## Mus musculus Histone lysine demethylase PHF8 (Phf8)

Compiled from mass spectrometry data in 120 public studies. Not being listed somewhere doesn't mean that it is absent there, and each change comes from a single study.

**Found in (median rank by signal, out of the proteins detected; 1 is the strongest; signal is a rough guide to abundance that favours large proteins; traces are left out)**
calvaria	#600 of 4600 (1 study)
Th17 cells	#1100 of 6000 (1 study)
cortical GFP-negative cells	#1700 of 4700 (1 study)
activated CD4+ T cells	#2000 of 4600 (2 studies, 1900 to 2100)
activated B cells	#2700 of 7800 (2 studies, 2600 to 2900)
spleen B cells	#2400 of 5900 (2 studies, 2100 to 2700)
BMA3.1A7 cells	#2300 of 5500 (1 study)
neural retina	#2500 of 6200 (2 studies, 2200 to 2800)
marginal zone B cells	#2200 of 4900 (1 study)
splenic marginal zone B cells	#2200 of 4900 (1 study)
CD4+ T cells	#2800 of 7200 (4 studies, 2300 to 3600)
natural killer cells	#2300 of 4600 (1 study)
naive CD8+ T cells	#2300 of 4700 (2 studies, 2200 to 2400)
thymus	#3000 of 7900 (2 studies, 2900 to 3100)
spermatocytes	#2900 of 7000 (1 study)
induced regulatory T cells	#2100 of 3800 (1 study)
T cells	#2900 of 6800 (2 studies, 2700 to 3000)
MH22a cells	#2800 of 6300 (1 study)
B cells	#2800 of 6000 (3 studies, 2000 to 3200)
retina	#2700 of 5400 (6 studies, 1500 to 4300)
Th2 cells	#3300 of 7200 (2 studies, 3000 to 3500)
embryonic stem cells	#3200 of 6400 (10 studies, middle half 3000 to 3400)
embryo head	#3500 of 7400 (1 study)
CGR8 cells	#3200 of 6000 (1 study)
lymph node T cells	#3400 of 7000 (1 study)
Ba/F3 cells	#3000 of 5300 (2 studies, 2700 to 3300)
AML cells	#3100 of 5600 (1 study)
blood progenitor cells	#3800 of 8300 (1 study)
IMG microglial cells	#3800 of 7700 (2 studies, 2600 to 5000)
thoracic aorta	#3900 of 7900 (1 study)
RAW264.7 cells	#3200 of 5300 (3 studies, 3100 to 3400)
CD8+ T cells	#3700 of 6800 (10 studies, middle half 3400 to 4200)
bone marrow monocytes	#3000 of 4200 (1 study)
pelvis	#3700 of 6100 (1 study)
immortalized bone marrow-derived macrophages	#3600 of 5700 (2 studies, 3300 to 3800)
cytotoxic T cells	#3900 of 6700 (4 studies, 3800 to 4000)
hematopoietic progenitor cells	#3900 of 6600 (1 study)
spinal cord stem cell cultures	#3400 of 4900 (1 study)
femur	#3900 of 6200 (1 study)
γδT17 cells	#3900 of 6100 (1 study)
NSC-34 cells	#4000 of 6300 (1 study)
striatum	#4400 of 7800 (1 study)
MutuDC cells	#4100 of 6400 (1 study)
microglia	#4400 of 7400 (3 studies, 3600 to 4800)
embryo	#3900 of 5700 (1 study)
embryonic fibroblasts	#4500 of 7300 (4 studies, 2300 to 5400)
colon epithelial cells	#4600 of 7700 (1 study)
posterior presomitic mesoderm	#4600 of 7800 (1 study)
head	#4000 of 5800 (1 study)
cortical astrocytes	#4300 of 6500 (1 study)
J774A.1 cells	#4100 of 5900 (1 study)
spinal cord macrophages	#4900 of 8400 (1 study)
glomeruli	#5400 of 9700 (1 study)
bone marrow-derived macrophages	#4800 of 7800 (1 study)
N9 microglia	#4400 of 6300 (1 study)
colon epithelium (Mus musculus with Citrobacter rodentium)	#4400 of 6300 (1 study)
pluripotent stem cells	#4800 of 7000 (1 study)
kidney glomerulus	#5400 of 8800 (1 study)
spleen	#5300 of 8300 (3 studies, 4600 to 5600)
testis	#5600 of 8900 (2 studies, 4900 to 6400)
somites	#5200 of 7500 (1 study)
anterior presomitic mesoderm	#5300 of 7500 (1 study)
brain	#5900 of 8900 (4 studies, 3100 to 6900)
MIN6 cells	#5700 of 8300 (1 study)
cortical neurons	#5800 of 8600 (1 study)
liver	#5900 of 8600 (3 studies, 4000 to 6800)
lung	#6000 of 8800 (2 studies, 5500 to 6500)
kidney	#7100 of 11000 (1 study)

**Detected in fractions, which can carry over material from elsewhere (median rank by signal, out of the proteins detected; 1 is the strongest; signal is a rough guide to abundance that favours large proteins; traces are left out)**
pluripotent stem cells, chromatin	#1500 of 5600 (1 study)
embryonic stem cells, chromatin	#2200 of 7900 (1 study)
bone marrow, membranes	#2500 of 8900 (1 study)

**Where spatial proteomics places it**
nuclear chromatin	E14TG2a cells
chromatin	E14TG2a cells

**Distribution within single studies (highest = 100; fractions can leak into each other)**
microglia 100, BV-2 cells 15, cultured microglia 7
fractions of neural stem cells: nucleus 100, whole 51, cytosol 37

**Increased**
intestinal epithelial cells isolated from the colon of mice; wild-type Citrobacter rodentium infection vs uninfected: 1.4x (n=2)
liver of male C57BL/6 mice; NPLC0393 vs no NPLC0393, both with CCl4: 1.3x (n=3)
spleen of C57BL/6J mice; 4 weeks vs 1 week of age: 1.6x (n=10)

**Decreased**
B cells purified from lymph nodes of adult C57BL/6 mice; anti-IgM (40 h) vs naive: 1.5x (n=3)
B cells purified from lymph nodes of adult C57BL/6 mice; anti-IgM + anti-CD40 (40 h) vs naive: 1.6x (n=3)
B cells purified from lymph nodes of adult C57BL/6 mice; anti-IgM + anti-CD40 + IL-4 (40 h) vs naive: 1.6x (n=3)
CD8 T cells from spleen of mice; Ant2 knockout vs wild type: quantified only in Wild type (n=5)
mouse embryonic fibroblasts and early iPSC colonies during reprogramming with Yamanaka factors; day 3 vs day 0 of reprogramming, CYLD-deficient: 1.5x (n=3)
mouse embryonic stem cells (E14TG2a) differentiated towards epiblast-like cells; 48 h of epiblast-like cell induction vs untreated: 1.6x (n=4)
female 1.8 XX mouse embryonic stem cells; XO vs XX wild type: 1.6x (n=6)
immortalized adult-derived mouse microglial (IMG) cells; LPS (24 h) vs untreated, in wild type cells: 1.5x (n=3)
kidney of C57BL/6J mice; 4 weeks vs 1 week of age: 1.7x (n=10)
cultured primary mouse mast cells; IL-4 and IL-33 vs untreated: 1.6x (n=4)
cultured primary mouse mast cells; IgE, IL-4 and IL-33 vs untreated: 2.2x (n=4)
oocytes isolated from mouse ovaries; postnatal day 5 vs day 2: 1.7x (n=6)
mouse RAW264.7 macrophage cell line; IL-4 (48 h) vs untreated: 4x (n=3, technical repeats)
phagosomes isolated from RAW264.7 mouse macrophages; IFN-γ activation vs resting: 2.2x (n=3)
back skin of adult mice; imiquimod with vehicle gel vs vehicle gel only: 1.8x (n=6)
sorted male germ cells from mouse testis; zygotene vs leptotene spermatocytes: 2.8x (n=3)
sorted male germ cells from mouse testis; early pachytene vs zygotene spermatocytes: 6.4x (n=3)

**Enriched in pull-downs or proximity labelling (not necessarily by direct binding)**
anti-HA pull-downs from mouse B3 pre-B cells; HA-IKZF1 wild-type pull-down vs control cells pull-down: 11x (n=3)

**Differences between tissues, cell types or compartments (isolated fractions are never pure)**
mouse neural stem cells; nucleus vs whole cell input: 2x higher (n=4)
mouse neural stem cells; nucleus vs cytosol: 2.7x higher (n=4)
Mus musculus; outer nuclear layer vs photoreceptor segments, in control mice: 3.9x higher (n=6)

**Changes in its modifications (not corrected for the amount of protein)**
S768 phosphorylation (Q80TJ7): mouse Ba/F3 pro-B cells expressing JAK2 V617F; Ybx1 shRNA knockdown vs non-targeting shRNA: 1.6x higher (n=4)
S790 phosphorylation (Q80TJ7): quiescent primary lung fibroblasts from mice, grown to confluence in culture; 32 °C vs 37 °C, both in 350 mOsm/l medium: 1.4x higher (n=2)
S817 phosphorylation (Q80TJ7): mouse Ba/F3 pro-B cells expressing JAK2; JAK2 V617F vs wild-type JAK2, both untreated: 2.1x higher (n=4)
S817 phosphorylation (Q80TJ7): mouse Ba/F3 pro-B cells expressing JAK2; ruxolitinib and EPO vs EPO alone, wild-type JAK2: 2.1x higher (n=4)
S932 phosphorylation (Q80TJ7): mouse Ba/F3 pro-B cells expressing JAK2; JAK2 V617F vs wild-type JAK2, both untreated: quantified only in V617F untreated (n=4)
S984 phosphorylation (Q80TJ7): mouse 3T3-L1 adipocytes differentiated in culture; insulin (100 nM, 10 min) vs no insulin, in control cells: 7.8x higher (n=6)
S984 phosphorylation (Q80TJ7): mouse 3T3-L1 adipocytes differentiated in culture; insulin (100 nM, 10 min) vs no insulin, in dexamethasone-treated cells: 4.3x higher (n=4)
S984 phosphorylation (Q80TJ7): mouse 3T3-L1 adipocytes differentiated in culture; insulin (100 nM, 10 min) vs no insulin, in TNF-treated cells: 6.4x higher (n=4)
S984 phosphorylation (Q80TJ7): mouse 3T3-L1 adipocytes differentiated in culture; insulin (100 nM, 10 min) vs no insulin, in MPQ-treated cells: 6.8x higher (n=4); this study has 3 more such comparisons
S984 phosphorylation (Q80TJ7): mouse Ba/F3 pro-B cells expressing JAK2; EPO vs untreated, wild-type JAK2: 2x higher (n=4)
S984 phosphorylation (Q80TJ7): mouse Ba/F3 pro-B cells expressing JAK2; ruxolitinib and EPO vs EPO alone, wild-type JAK2: 3.4x lower (n=4)
S984 phosphorylation (Q80TJ7): quiescent primary lung fibroblasts from mice, grown to confluence in culture; 32 °C vs 37 °C, both in 350 mOsm/l medium: 2.4x lower (n=2)
T669 and/or T670 phosphorylation (Q80TJ7): mouse Ba/F3 pro-B cells expressing JAK2 V617F; Ybx1 shRNA knockdown vs non-targeting shRNA: 2.5x higher (n=4)